CHMP6 Charged multivesicular body protein 6 in Sus scrofa

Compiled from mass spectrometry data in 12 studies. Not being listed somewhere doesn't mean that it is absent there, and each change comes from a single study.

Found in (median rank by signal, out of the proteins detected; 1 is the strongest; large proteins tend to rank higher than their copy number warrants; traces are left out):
• jejunum — rank 970 of 3500 (1 study)
• ileum — rank 1000 of 3300 (1 study)
• duodenum — rank 1300 of 3500 (1 study)
• pancreas — rank 2000 of 6500 (2 studies)
• pancreatic ductal organoids — rank 2300 of 8300 (1 study)
• cecum — rank 1800 of 3500 (1 study)
• lung — rank 2300 of 4600 (1 study)
• caudate nucleus — rank 2600 of 5100 (1 study)
• endometrium — rank 2900 of 5100 (1 study)
• liver — rank 3100 of 5600 (1 study)
• cerebral cortex — rank 2800 of 4600 (1 study)
• lung — rank 3500 of 6100 (1 study)
• pituitary gland — rank 3800 of 6400 (1 study)
• longissimus dorsi muscle — rank 3500 of 5100 (1 study)

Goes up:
• backfat of Ningxiang barrow pigs; 240 days vs 60 days of age: 1.5× (n=3)
• backfat of Ningxiang barrow pigs; 360 days vs 60 days of age: 1.4× (n=3)